== Gln-Ala ==

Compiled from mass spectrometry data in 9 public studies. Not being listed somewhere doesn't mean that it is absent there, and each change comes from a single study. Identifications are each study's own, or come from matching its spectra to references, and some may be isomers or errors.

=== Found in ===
  cultured cells (Eggerthella lenta)  1 study
  cultured cells (Fusobacterium nucleatum)  1 study
  jejunum lumen (Homo sapiens)  1 study
  A549 cells (Homo sapiens)  1 study
  A549 cells (Homo sapiens with Rickettsia parkeri)  1 study
  liver (Mus musculus)  1 study
  cecal contents (Mus musculus)  1 study
  cecal contents (Mus musculus with Eggerthella lenta)  1 study
  large intestine contents (Mus musculus)  1 study
  large intestine contents (Mus musculus with Eggerthella lenta)  1 study
  small intestine contents (Mus musculus)  1 study
  small intestine contents (Mus musculus with Eggerthella lenta)  1 study
  feces (Mus musculus)  1 study
  small intestine lumen (microbial community with Homo sapiens)  1 study
  stool (microbial community with Homo sapiens)  1 study

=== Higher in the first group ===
  grain-based chow vs low-fiber purified diet, both with anti-PD-1, in feces of female C57BL/6J mice bearing subcutaneous tumors: 41-fold (n=6)

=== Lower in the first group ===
  48 h vs 6 h of growth in BHI-R medium, in anaerobic liquid cultures of Eggerthella lenta (cells and medium): 3.1-fold (n=3)
  48 h vs 6 h of growth in CHG-R medium, in anaerobic liquid cultures of Eggerthella lenta (cells and medium): 4.4-fold (n=3)
  48 h vs 6 h of growth in Gifu-R medium, in anaerobic liquid cultures of Eggerthella lenta (cells and medium): 2.1-fold (n=3)
  48 h vs 6 h of growth in Mega-R medium, in anaerobic liquid cultures of Eggerthella lenta (cells and medium): 4.1-fold (n=3)
  intermittent fasting vs ad libitum feeding, in wild-type mice, in liver of adult mice: 5.7-fold (n=4)

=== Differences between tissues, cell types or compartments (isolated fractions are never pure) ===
  cerebellum vs cerebral cortex, both 16 weeks old, in Mus musculus: 3.2-fold lower (n=16)
  cerebellum vs cerebral cortex, in brain regions of 92-week-old wild-type C57BL/6N mice: 1.9-fold lower (n=16)